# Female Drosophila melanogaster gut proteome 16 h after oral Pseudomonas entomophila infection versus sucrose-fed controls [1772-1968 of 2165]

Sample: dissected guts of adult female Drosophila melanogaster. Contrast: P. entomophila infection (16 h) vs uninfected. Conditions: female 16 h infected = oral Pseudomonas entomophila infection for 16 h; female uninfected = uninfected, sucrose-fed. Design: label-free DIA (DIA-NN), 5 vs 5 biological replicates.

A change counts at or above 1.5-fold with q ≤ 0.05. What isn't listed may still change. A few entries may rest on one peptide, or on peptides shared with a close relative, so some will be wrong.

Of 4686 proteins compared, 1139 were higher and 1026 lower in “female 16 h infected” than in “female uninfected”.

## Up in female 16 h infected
Symbol	Protein name	Fold change	Consistent replicates	q
CCT4	T-complex protein 1 subunit delta	1.7-fold	5/5	1e-05
Alsin2	Putative RNA-binding protein Alsin2	1.7-fold	5/5	0.004
Tom40	Mitochondrial import receptor subunit TOM40 homolog 1	1.7-fold	5/5	0.0003
RpS21	Small ribosomal subunit protein eS21	1.7-fold	5/5	0.001
Dmel\CG5828	4'-phosphopantetheine phosphatase	1.7-fold	5/5	0.001
Dmel\CG11920	FI08810p	1.7-fold	5/5	0.01
Got2	Aspartate aminotransferase	1.7-fold	5/5	8e-05
TppII	Tripeptidyl-peptidase 2	1.7-fold	5/5	3e-05
Dmel\CG8839	LD05247p	1.7-fold	5/5	0.0001
fws	Conserved oligomeric Golgi complex subunit 5	1.7-fold	5/5	0.008
alpha-KGDHC	Dihydrolipoyllysine-residue succinyltransferase component of 2-oxoglutarate dehydrogenase complex, mitochondrial	1.7-fold	5/5	0.0005
Ns3	Large subunit GTPase 1 homolog	1.7-fold	5/5	0.007
Tomosyn	Tomosyn, isoform C	1.7-fold	5/5	0.02
babos	Babos, isoform A	1.7-fold	5/5	0.002
su(r)	Dihydropyrimidine dehydrogenase	1.7-fold	5/5	0.0001
Klc	Kinesin light chain	1.7-fold	5/5	0.0004
Baldspot	Very long chain fatty acid elongase 6	1.7-fold	5/5	0.002
eIF3h	Eukaryotic translation initiation factor 3 subunit H	1.7-fold	5/5	6e-05
Traf-like	RE66324p	1.7-fold	5/5	0.003
alpha-Est3	Alpha-Esterase-3, isoform A	1.7-fold	5/5	6e-05
p38b	Mitogen-activated protein kinase p38b	1.7-fold	5/5	0.004
Ugt37D1	FI03416p	1.7-fold	5/5	0.0002
Rpt1	26S proteasome regulatory subunit 7	1.7-fold	5/5	1e-05
REG	LD45860p	1.7-fold	5/5	0.002
Tmem70	Transmembrane protein 70 homolog, mitochondrial	1.7-fold	5/5	0.01
eIF3e	Eukaryotic translation initiation factor 3 subunit E	1.6-fold	5/5	0.0003
GstE12	Glutathione S transferase E12, isoform A	1.6-fold	5/5	0.001
Trxr1	Thioredoxin reductase 1, mitochondrial	1.6-fold	5/5	0.0002
GstD9	Glutathione S transferase D9, isoform A	1.6-fold	5/5	0.003
Tep2	CD109 antigen	1.6-fold	5/5	0.001
CG12604	Uncharacterized protein, isoform D	1.6-fold	5/5	0.0009
Khc	Kinesin heavy chain	1.6-fold	5/5	0.0001
robl	Dynein light chain roadblock	1.6-fold	5/5	0.02
Rpn6	26S proteasome non-ATPase regulatory subunit 11	1.6-fold	5/5	2e-05
Nup75	Nuclear pore complex protein Nup75	1.6-fold	5/5	0.0002
Mettl1	tRNA (guanine-N(7)-)-methyltransferase	1.6-fold	5/5	0.005
dare	NADPH:adrenodoxin oxidoreductase, mitochondrial	1.6-fold	5/5	0.0009
Cdk5	Cyclin-dependent kinase 5 homolog	1.6-fold	5/5	0.008
BP1079	GEO11132p1	1.6-fold	5/5	0.001
PRAS40	LOBE	1.6-fold	5/5	0.02
hrm	Hermes, isoform A	1.6-fold	5/5	0.008
Ahcy	Adenosylhomocysteinase	1.6-fold	5/5	0.0003
Dmel\CG15111	Lysophosphatidylserine lipase ABHD12	1.6-fold	5/5	0.0005
l(1)G0020	RNA cytidine acetyltransferase	1.6-fold	5/5	0.0007
glo	AT27789p	1.6-fold	5/5	0.0002
Nubpl	Iron-sulfur cluster transfer protein Nubpl	1.6-fold	5/5	0.01
CG13665	CHK domain-containing protein	1.6-fold	5/5	0.0002
Cyp9b1	Cytochrome P450 9b1	1.6-fold	5/5	0.01
Arlr	Endoribonuclease Arlr	1.6-fold	4/5	0.007
CG11837	Probable dimethyladenosine transferase	1.6-fold	5/5	0.0008
eEF2	Eukaryotic translation elongation factor 2	1.6-fold	5/5	0.0003
Hex-A	Phosphotransferase	1.6-fold	5/5	0.0002
AsnRS	Asparagine--tRNA ligase	1.6-fold	5/5	0.001
Dmel\CG7298	Chitin-binding type-2 domain-containing protein	1.6-fold	5/5	0.006
Dmel\CG5377	FI07666p	1.6-fold	5/5	0.003
mdlc	CG4973 protein	1.6-fold	5/5	0.05
Gss2	Glutathione synthetase	1.6-fold	5/5	0.0001
mbo	Nuclear pore complex protein Nup88	1.6-fold	5/5	0.0001
r2d2	LD06392p	1.6-fold	5/5	0.0005
ArgRS-m	Arginine--tRNA ligase	1.6-fold	5/5	0.04
Tep4	Thioester-containing protein 4, isoform C	1.6-fold	5/5	7e-05
Whamy	WHAMM and JMY related, isoform B	1.6-fold	5/5	0.02
Usp8	Ubiquitin carboxyl-terminal hydrolase	1.6-fold	5/5	0.005
Uggt	UDP-glucose:glycoprotein glucosyltransferase	1.6-fold	5/5	8e-05
CG14043	KIF-binding protein	1.6-fold	5/5	0.003
mEFG1	Elongation factor G, mitochondrial	1.6-fold	5/5	0.0003
dj-1beta	Protein dj-1beta	1.6-fold	5/5	0.01
Surf1	SURF1-like protein	1.6-fold	5/5	0.002
nudC	Nuclear migration protein nudC	1.6-fold	5/5	0.002
CG10727	Uncharacterized protein, isoform A	1.6-fold	5/5	0.0004
Arpc3A	Actin-related protein 2/3 complex subunit 3	1.6-fold	5/5	0.003
Sec24AB	Secretory 24AB, isoform A	1.6-fold	5/5	0.0002
kermit	GH21964p	1.6-fold	5/5	0.0001
Rtn4ip1	NAD(P)H oxidoreductase RTN4IP1, mitochondrial	1.6-fold	5/5	0.02
Art1	Arginine methyltransferase 1	1.6-fold	5/5	0.003
P5CS	Delta-1-pyrroline-5-carboxylate synthase	1.6-fold	5/5	6e-05
Gyf	GIGYF family protein Gyf	1.6-fold	5/5	0.0007
Glyp	Glycogen phosphorylase	1.6-fold	5/5	0.0002
Use1	Vesicle transport protein USE1	1.6-fold	5/5	0.01
Cyp4e2	Cytochrome P450 4e2	1.6-fold	5/5	0.0009
Dhx15	ATP-dependent RNA helicase DHX15 homolog	1.6-fold	5/5	0.001
wal	Electron transfer flavoprotein subunit alpha	1.6-fold	5/5	0.004
Pepck2	Phosphoenolpyruvate carboxykinase (GTP)	1.6-fold	5/5	0.0004
Mocs3	Adenylyltransferase and sulfurtransferase MOCS3	1.6-fold	5/5	0.002
Dmel\CG8187	LD35843p	1.6-fold	5/5	0.001
pain	Transient receptor potential cation channel protein painless	1.6-fold	5/5	0.003
T3dh	Probable hydroxyacid-oxoacid transhydrogenase, mitochondrial	1.6-fold	5/5	0.0003
sl	1-phosphatidylinositol 4,5-bisphosphate phosphodiesterase gamma	1.6-fold	5/5	0.02
zip	Myosin heavy chain, non-muscle	1.6-fold	5/5	4e-05
Ar7	FI19917p1	1.6-fold	5/5	0.04
hfp	Poly(U)-binding-splicing factor hfp	1.6-fold	5/5	0.004
Galt	Probable galactose-1-phosphate uridylyltransferase	1.6-fold	5/5	0.0004
CG17683	Probable cytosolic Fe-S cluster assembly factor CG17683	1.6-fold	5/5	0.001
Tps1	BcDNA.GH08860	1.6-fold	5/5	0.001
nst	Phosphoacetylglucosamine mutase	1.6-fold	5/5	0.0001
MP1	Melanization protease 1	1.6-fold	5/5	0.02
porin	Voltage-dependent anion-selective channel	1.6-fold	5/5	0.01
ZnT49B	Zinc transporter 9	1.6-fold	5/5	0.001

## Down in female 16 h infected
Gene	Protein	Fold change	Consistent replicates	q
PIG-O	GPI ethanolamine phosphate transferase 3	1.7-fold	5/5	0.004
pelo	Protein pelota	1.7-fold	4/4	0.001
CG7872	DnaJ homolog subfamily C member 25 homolog	1.7-fold	5/5	5e-05
Vha100-1	V-type proton ATPase subunit a	1.7-fold	5/5	0.0002
RpL14	Large ribosomal subunit protein eL14	1.7-fold	5/5	8e-05
QIL1	MICOS complex subunit MIC13 homolog QIL1	1.7-fold	5/5	0.0001
Dmel\CG30495	NADP-retinol dehydrogenase	1.7-fold	5/5	0.0003
cg4266	Insulator su(Hw) mRNA adaptor, isoform B	1.7-fold	5/5	0.0003
Dmel\CG18745	LP01847p	1.7-fold	5/5	0.001
U2af38	Splicing factor U2af 38 kDa subunit	1.7-fold	5/5	0.0003
Ubc7	Ubiquitin-conjugating enzyme E2 G2	1.7-fold	5/5	0.007
Dmel\CG15908	Synaptic plasticity regulator PANTS	1.7-fold	5/5	0.0002
CT34370	LD29159p	1.7-fold	5/5	0.002
slmb	Supernumerary limbs, isoform B	1.7-fold	5/5	0.008
Dmel\CG6180	GH25425p	1.7-fold	5/5	0.002
nes	Lysophospholipid acyltransferase 5	1.7-fold	5/5	0.0005
Dmel\CG10514	LP23833p	1.7-fold	4/4	0.01
Dmel\CG10898	LD28119p	1.7-fold	5/5	0.003
Cwc25	Cwc25	1.7-fold	4/4	0.05
Not3	CCR4-NOT transcription complex subunit 3, isoform A	1.7-fold	5/5	0.004
4E-T	Eukaryotic translation initiation factor 4E transporter	1.7-fold	5/5	0.002
CT35580	LD10349p	1.7-fold	2/2	0.03
alpha-Cat	Catenin alpha	1.7-fold	5/5	0.0001
Dmel\CG31937	IP05441p	1.7-fold	5/5	0.0005
twr	Signal peptidase complex catalytic subunit SEC11	1.7-fold	5/5	0.0005
Eaat1	Amino acid transporter	1.7-fold	5/5	0.007
anon-35Fc	Transmembrane protein 147	1.7-fold	3/3	0.01
Syx13	LD27581p	1.7-fold	5/5	0.0009
Dmel\CG14342	IP04288p	1.7-fold	5/5	0.002
Dmel\CG3097	RE43153p	1.7-fold	5/5	0.01
Dmel\CG4593	Coiled-coil domain-containing protein 25	1.7-fold	5/5	0.03
AP-1sigma	AP complex subunit sigma	1.6-fold	5/5	0.006
frc	UDP-sugar transporter UST74c	1.6-fold	4/4	0.0003
mt:ATPase8	ATP synthase protein 8	1.6-fold	5/5	0.002
Dmel\CG11180	Uncharacterized protein, isoform A	1.6-fold	5/5	0.0004
Dmel\CG32278	GH26392p	1.6-fold	5/5	0.003
Ttd14	TRPL translocation defect protein 14	1.6-fold	5/5	0.03
CDC40	Pre-mRNA-processing factor 17	1.6-fold	5/5	0.001
MESR3	Misexpression suppressor of ras 3, isoform B	1.6-fold	5/5	0.003
Moca-cyp	Moca-cyp, isoform A	1.6-fold	5/5	9e-05
BcDNA:GH18955	GH18955p	1.6-fold	5/5	0.007
DCTN5-p25	Dynactin 5, p25 subunit	1.6-fold	5/5	0.0007
shrb	Charged multivesicular body protein 4	1.6-fold	5/5	0.0002
axo	Axotactin	1.6-fold	5/5	0.0007
Nhe2	Sodium/hydrogen exchanger	1.6-fold	5/5	0.002
Pis	CDP-diacylglycerol--inositol 3-phosphatidyltransferase	1.6-fold	5/5	0.003
Dmel\CG1265	Solute carrier family 66 member 3	1.6-fold	4/4	0.0006
Ndg	Nidogen	1.6-fold	5/5	0.0002
Dek	Dek, isoform B	1.6-fold	5/5	7e-05
His1	Histone H1	1.6-fold	5/5	0.0006
ND-MNLL	NADH dehydrogenase [ubiquinone] 1 beta subcomplex subunit 1	1.6-fold	5/5	0.005
Pex11c	Peroxin 11c, isoform B	1.6-fold	5/5	9e-05
Dmel\CG15445	LD38858p	1.6-fold	5/5	0.001
Dmel\CG13324	Salivary secreted peptide	1.6-fold	5/5	0.03
Rab2	Ras-related protein Rab-2	1.6-fold	5/5	0.0008
TfIIFbeta	General transcription factor IIF subunit 2	1.6-fold	5/5	0.0004
Sec61alpha	DSec61alpha	1.6-fold	5/5	0.002
Dmel\CG7943	SD08549p	1.6-fold	5/5	0.001
Prosbeta1	Proteasome subunit beta	1.6-fold	5/5	0.0002
Pgam5	Serine/threonine-protein phosphatase Pgam5, mitochondrial	1.6-fold	5/5	0.0007
XNP	Transcriptional regulator ATRX homolog	1.6-fold	4/4	0.02
Csl4	Csl4	1.6-fold	5/5	0.0002
Syf2	Pre-mRNA-splicing factor Syf2	1.6-fold	5/5	0.009
Dmel\CG17508	RE41154p1	1.6-fold	5/5	0.003
His3.3A/His3.3B/His3	Histone H3.3A	1.6-fold	5/5	0.0001
EP(3)3622	LD45603p	1.6-fold	5/5	0.0003
CG13770	FI18525p1	1.6-fold	5/5	0.03
Dmel\CG9314	CG9314 protein	1.6-fold	5/5	0.01
ND-B16.6	NADH dehydrogenase [ubiquinone] 1 alpha subcomplex subunit 13	1.6-fold	5/5	2e-05
Sodh-1	Sorbitol dehydrogenase	1.6-fold	5/5	0.005
Porin2	GH26960p	1.6-fold	3/3	0.01
RpS18	Small ribosomal subunit protein uS13	1.6-fold	5/5	4e-05
sky	GTPase-activating protein skywalker	1.6-fold	5/5	6e-05
HP1b	FI06908p	1.6-fold	5/5	0.001
fliI	Protein flightless-1	1.6-fold	5/5	0.0002
SkpA	GEO01111p1	1.6-fold	5/5	0.004
mt:ND5	NADH-ubiquinone oxidoreductase chain 5	1.6-fold	5/5	0.003
Atg17	Autophagy-related 17, isoform B	1.6-fold	5/5	0.007
RpS16	Small ribosomal subunit protein uS9	1.6-fold	5/5	7e-05
RpL4	Large ribosomal subunit protein uL4	1.6-fold	5/5	0.0002
Dmel\CG4287	GH08991p	1.6-fold	5/5	0.001
Spp	SD07518p	1.6-fold	5/5	0.001
Hat1	Histone acetyltransferase type B catalytic subunit	1.6-fold	5/5	6e-05
BEST:LD29336	CG8326-PA	1.6-fold	5/5	0.008
RpS3	Small ribosomal subunit protein uS3	1.6-fold	5/5	0.0003
Dmel\CG5323	GEO08987p1	1.6-fold	5/5	0.002
tko	Small ribosomal subunit protein uS12m	1.6-fold	5/5	0.0002
Graf	Rho GTPase-activating protein Graf	1.6-fold	5/5	0.0004
Dmel\CG6686	LD23187p	1.6-fold	5/5	0.004
Pde1c	Dual specificity calcium/calmodulin-dependent 3',5'-cyclic nucleotide phosphodiesterase 1	1.6-fold	5/5	0.001
Prp40	LD24714p	1.6-fold	5/5	0.0009
mRpL54	Large ribosomal subunit protein mL54	1.6-fold	5/5	6e-05
Tim14	Mitochondrial import inner membrane translocase subunit TIM14	1.6-fold	5/5	0.0001
BcDNA:RE33866	ATP synthase F1 subunit epsilon	1.6-fold	5/5	0.009
fab1	Putative 1-phosphatidylinositol 3-phosphate 5-kinase	1.6-fold	5/5	0.0004
Hacd2	Very-long-chain (3R)-3-hydroxyacyl-CoA dehydratase	1.6-fold	5/5	0.003
RpL3	Large ribosomal subunit protein uL3	1.6-fold	5/5	0.0004
Dmel\CG10126	GH08978p	1.6-fold	4/4	0.002
Tmem43	Transmembrane protein 43 homolog	1.6-fold	5/5	0.002